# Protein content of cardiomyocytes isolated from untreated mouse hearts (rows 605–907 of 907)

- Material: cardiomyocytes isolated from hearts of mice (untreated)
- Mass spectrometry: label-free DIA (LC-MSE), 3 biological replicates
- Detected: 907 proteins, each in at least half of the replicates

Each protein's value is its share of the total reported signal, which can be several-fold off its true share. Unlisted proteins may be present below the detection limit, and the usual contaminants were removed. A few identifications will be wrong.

rank	gene_name	share (ppm)	detected_in
605	Q3U452	71	3/3
606	Rexo5	71	3/3
607	Grsf1	71	3/3
608	Dbt	70	3/3
609	Lmnb1	70	3/3
610	Smpdl3b	70	3/3
611	Calr	70	3/3
612	Sltm	69	3/3
613	Apc2	69	3/3
614	Ext2	69	3/3
615	Elk1	69	3/3
616	Calu	68	2/3
617	Q3U1D2	68	3/3
618	Gtf2i	68	3/3
619	Ptgr3	67	3/3
620	Por	67	3/3
621	Nasp	67	3/3
622	Gfm1	67	3/3
623	Canx	67	3/3
624	Acot6	67	3/3
625	H1-2/H1-4/H1-1/…	66	3/3
626	Cbr4	66	3/3
627	Tuba8	65	3/3
628	Gm10199	65	3/3
629	Hspb6	64	3/3
630	Tatdn2	64	3/3
631	Timmdc1	64	3/3
632	Opa3	62	3/3
633	Apip	62	3/3
634	Rpl27	60	3/3
635	Timm13	60	3/3
636	Ptpra	60	3/3
637	Slc8a1	60	3/3
638	Nid1	59	3/3
639	Apobec3	59	3/3
640	Aldoc	59	3/3
641	Tubgcp3	58	3/3
642	Tex9	58	3/3
643	Tmc1	58	3/3
644	Gsto1	57	3/3
645	Actg1	56	3/3
646	Mrrf	56	3/3
647	Vav2	56	3/3
648	Nrap	56	3/3
649	Col4a3	56	3/3
650	Rpl5	55	3/3
651	2010300C02Rik	54	3/3
652	Ezr	54	3/3
653	H2az1/H2az2	54	3/3
654	Tgm2	53	3/3
655	Ttll8	53	2/3
656	Uba1	53	3/3
657	Golga4	52	3/3
658	Gdi2	51	3/3
659	Chmp5	51	3/3
660	Iars2	51	3/3
661	Hbb-b1	51	3/3
662	Nelfe	50	3/3
663	Tcp1	50	3/3
664	Cav1	50	3/3
665	Ptpn12	50	3/3
666	Myo5c	49	3/3
667	Pik3cd	49	3/3
668	Pkhd1	49	3/3
669	Psmd11	49	3/3
670	Marco	49	3/3
671	Pdia6	48	3/3
672	Rab8a/Rab8b	48	3/3
673	Mrpl24	48	3/3
674	Mgat4a	48	3/3
675	Ethe1	48	3/3
676	Ablim1	48	3/3
677	Dnah2	48	3/3
678	Apc	47	3/3
679	Erbin	47	3/3
680	Fkbp1a	47	3/3
681	Camk2a/Camk2d	47	3/3
682	Bdh1	47	3/3
683	Foxr1	46	3/3
684	Mrps9	46	3/3
685	Slc25a42	46	2/3
686	Hps5	45	3/3
687	Fdx1	45	3/3
688	Ybx1	45	3/3
689	K7U6A8	45	3/3
690	Ly6c2/Ly6c1	45	2/3
691	Gbp3	44	3/3
692	Selenbp2	44	3/3
693	Ube2v1/Ube2v2	44	3/3
694	Psma5	44	3/3
695	Txlna	43	2/3
696	Parp14	43	3/3
697	Rpsa	43	3/3
698	Rgs10	42	3/3
699	Eif2a	42	3/3
700	Capza2	42	3/3
701	Cfap44	42	3/3
702	Klhl5	42	3/3
703	Gba1	41	3/3
704	Fech	41	3/3
705	Sfn	41	3/3
706	Rps6	41	3/3
707	Chd5	41	3/3
708	Ndufaf2	41	3/3
709	Itsn1	41	3/3
710	Rps29	40	3/3
711	Plin1	40	3/3
712	Oat	40	3/3
713	Hnrnpk	39	3/3
714	Arl1	39	3/3
715	Mtch2	38	3/3
716	Txndc16	38	3/3
717	Enpep	38	3/3
718	Faah	38	3/3
719	Rab12	37	3/3
720	V-AKT	37	3/3
721	Nsf	36	3/3
722	Kyat3	36	3/3
723	Myo5a	36	3/3
724	Psmd1	36	3/3
725	Ulk4	36	3/3
726	Lamc1	36	3/3
727	Rab14	35	3/3
728	Ppp2r1a	35	2/3
729	Plpbp	35	3/3
730	Acot3	34	3/3
731	Srsf2	34	3/3
732	Dock6	34	2/3
733	Cavin2	34	3/3
734	Pfkl	34	3/3
735	Coq6	34	3/3
736	Cct2	34	3/3
737	Mtnd5	34	3/3
738	Qdpr	33	3/3
739	Bphl	33	3/3
740	Ranbp1	33	3/3
741	Prdm16	33	3/3
742	Pcdh17	32	3/3
743	Ubb/Ubc/Rps27a/…	32	3/3
744	Zmym2	32	3/3
745	Capzb	32	3/3
746	Cspp1	32	3/3
747	Zfyve16	31	3/3
748	Rab30	31	2/3
749	Msrb2	31	3/3
750	Utp25	31	3/3
751	Setd2	31	3/3
752	Hspa4	30	3/3
753	Mms22l	30	3/3
754	Myl4	30	3/3
755	Dnajc13	30	3/3
756	Ccdc47	30	3/3
757	Prune2	29	3/3
758	Sptan1	29	3/3
759	Slc16a1	29	3/3
760	Dnajb4	29	3/3
761	Ckb	28	2/3
762	Aldh1b1	28	3/3
763	Gcn1	27	3/3
764	Spr	27	3/3
765	Gopc	27	2/3
766	Plcb2	26	3/3
767	Nqo1	26	3/3
768	Rps17	26	3/3
769	Duox1	26	3/3
770	Rab4a	26	3/3
771	Nrxn2	26	3/3
772	Ubac1	25	3/3
773	Camk2b	25	3/3
774	Zscan20	24	2/3
775	Zfyve26	24	3/3
776	Timm23	24	3/3
777	Adprhl1	23	2/3
778	Arf1/Arf3	23	3/3
779	Tomm40	23	3/3
780	Baiap3	22	3/3
781	Bmp1	22	3/3
782	Gstz1	22	3/3
783	Cox7a2	22	3/3
784	Qser1	22	3/3
785	Acad12	21	3/3
786	Lrrc8e	21	3/3
787	Brd9	21	3/3
788	Phpt1	21	3/3
789	Thnsl2	21	3/3
790	1700071K01Rik	21	3/3
791	Gnb1	21	3/3
792	Hnrnpdl	21	3/3
793	Tubb3	21	3/3
794	Thsd1	20	2/3
795	Gpi1	20	3/3
796	Lyst	20	3/3
797	Fnta	20	3/3
798	Eci3	20	3/3
799	Uchl3	19	3/3
800	Slc3a2	19	3/3
801	Nefm	19	3/3
802	Phf8	19	3/3
803	Map4	19	3/3
804	Banf1	18	3/3
805	Ptpn21	18	2/3
806	Mtmr12	18	3/3
807	Atp6v1c2	18	3/3
808	Ptma	18	3/3
809	Lypla1	17	2/3
810	Adgra3	17	3/3
811	Eif4a1	17	3/3
812	Jak2	17	3/3
813	Sh3bgr	17	3/3
814	Paics	17	3/3
815	Rab35	17	3/3
816	Aldoart2	17	3/3
817	Vdac1	17	3/3
818	Eif3k	16	3/3
819	Slc25a22	16	3/3
820	Septin11	16	3/3
821	Osbpl9	15	3/3
822	Pc	15	3/3
823	Katna1	15	3/3
824	Esco2	14	2/3
825	Hnrnpa1	14	2/3
826	Oas1b	14	3/3
827	Rprd2	14	3/3
828	Rab43	13	3/3
829	Sema3a	13	2/3
830	Dhx8	13	3/3
831	Abca5	13	2/3
832	Rpl27a	13	3/3
833	Cfap52	13	3/3
834	Mtx1	13	3/3
835	Cln8	12	3/3
836	Scai	12	3/3
837	mFLJ00246	12	3/3
838	Ears2	12	3/3
839	Cds2	12	2/3
840	Gmfb	11	3/3
841	Ptgr2	11	3/3
842	Fth1	11	3/3
843	Cd99l2	11	2/3
844	Hecw1	11	2/3
845	Cdc42ep4	11	3/3
846	Pus7	11	2/3
847	Ttll9	10	3/3
848	Acaa1a	9.9	3/3
849	Cep19	9.1	3/3
850	Abcb8	9.1	3/3
851	Vrk3	8.4	3/3
852	Rab7a	8.1	3/3
853	Myo10	8.1	2/3
854	Tubb6	8.1	3/3
855	Hfm1	7.9	3/3
856	Aldh1l1	7.9	3/3
857	Lims2	7.8	3/3
858	Rrbp1	7.3	3/3
859	Nceh1	7.3	3/3
860	Macroh2a1	7.3	3/3
861	Kras	7.2	3/3
862	Tubal3	7.1	2/3
863	Baz2b	7	3/3
864	Pik3c2a	7	3/3
865	Klhl20	6.7	3/3
866	Serpinh1	6.6	3/3
867	Rab10	6.4	3/3
868	Limch1	6.1	2/3
869	Ikbke	5.9	3/3
870	Snap23	5.4	3/3
871	Pcdha3	5.3	3/3
872	Rab26	5.2	3/3
873	Gak	5.1	2/3
874	Lamb1	5.1	3/3
875	Chd4	5.1	3/3
876	Adk	5	3/3
877	H2ac21	4.9	3/3
878	Rab1a	4.7	3/3
879	Mff	4.7	2/3
880	Polg	4.5	3/3
881	Tnn	4.5	2/3
882	Abcg4	4.5	3/3
883	Ccdc18	4.3	3/3
884	Mup13	3.9	3/3
885	Cfap61	3.8	2/3
886	Rsf1	3.7	3/3
887	Ints11	3.5	3/3
888	Riox1	3.5	3/3
889	mKIAA0577	3.3	2/3
890	Rab3d	3.3	3/3
891	Atp4a	3.2	3/3
892	Man2b2	3.2	3/3
893	Pop1	3.1	2/3
894	Ctu2	3.1	3/3
895	Cox17	3	2/3
896	Nras	2.4	3/3
897	Syne2	2.3	3/3
898	Cdh2/Cdh4	2.1	3/3
899	Ehd4	2.1	2/3
900	Selenbp1	2.1	3/3
901	Dnmt3a	1.6	3/3
902	Myh8	1.2	3/3
903	Hook1	0.88	2/3
904	Clca3a2	0.86	3/3
905	Gstm3	0.64	3/3
906	Myl10	0.47	3/3
907	Atp12a	0.44	3/3